**Dapper homolog 2 (DACT2) in Homo sapiens**

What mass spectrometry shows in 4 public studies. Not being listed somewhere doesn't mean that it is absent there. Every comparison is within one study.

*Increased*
- osteogenic induction for 14 days vs growth medium (day 0), mock control cells — human ASC/TERT1 adipose-derived mesenchymal stem cells carrying an empty vector — quantified only in mock day 14 (n=3)
- day 4 of differentiation vs day 0 iPSCs — human Ff-I01 iPSCs differentiated into hepatocyte-like cells in 2D culture — 13× (n=2)
- day 7 of differentiation vs day 0 iPSCs — human Ff-I01 iPSCs differentiated into hepatocyte-like cells in 2D culture — 3.1× (n=3)
- day 9 of differentiation vs day 0 iPSCs — human Ff-I01 iPSCs differentiated into hepatocyte-like cells in 2D culture — 3.8× (n=3)
- day 11 of differentiation vs day 0 iPSCs — human Ff-I01 iPSCs differentiated into hepatocyte-like cells in 2D culture — 6.4× (n=3)
- day 13 of differentiation vs day 0 iPSCs — human Ff-I01 iPSCs differentiated into hepatocyte-like cells in 2D culture — 3.3× (n=3)

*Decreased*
- A. baumannii outer membrane vesicles (100 μg/ml, 3 h) vs PBS — human A549 lung epithelial cells — 2.2× (n=5)
- IFN-γ (24 h) vs no IFN-γ, both with negative control siRNA — human NCI-H1944 lung adenocarcinoma cells — 1.7× (n=3)
- IFN-γ (48 h) vs no IFN-γ, both with negative control siRNA — human NCI-H1944 lung adenocarcinoma cells — 1.4× (n=3)
- IFN-γ (24 h) vs no IFN-γ, both with PTP4A1 siRNA — human NCI-H1944 lung adenocarcinoma cells — 1.7× (n=3)
- IFN-γ (48 h) vs no IFN-γ, both with PTP4A1 siRNA — human NCI-H1944 lung adenocarcinoma cells — 1.5× (n=3)